**Bordetella pertussis rpsJ, Small ribosomal subunit protein uS10**

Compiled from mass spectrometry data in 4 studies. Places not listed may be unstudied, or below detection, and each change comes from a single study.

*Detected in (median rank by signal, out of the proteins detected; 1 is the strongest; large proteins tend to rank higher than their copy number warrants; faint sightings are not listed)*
cultured cells; no. 160 of 1500 (4 studies, 80 to 430)

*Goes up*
hfq deletion vs wild type, both in iron-depleted medium — Bordetella pertussis Tohama I cultured in Steiner-Scholte medium — quantified only in hfq mutant iron-depleted (n=4)

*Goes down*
iron-depleted vs iron-replete medium, wild type — Bordetella pertussis Tohama I cultured in Steiner-Scholte medium — quantified only in WT iron-replete (n=4)
iron-depleted vs iron-replete medium, hfq mutant — Bordetella pertussis Tohama I cultured in Steiner-Scholte medium — 2.1-fold (n=4)
JN1 rplN 5'-UTR mutant vs wild type — TCA-precipitated culture supernatant of Bordetella pertussis Tohama I grown in Stainer-Scholte medium — 1.8-fold (n=3)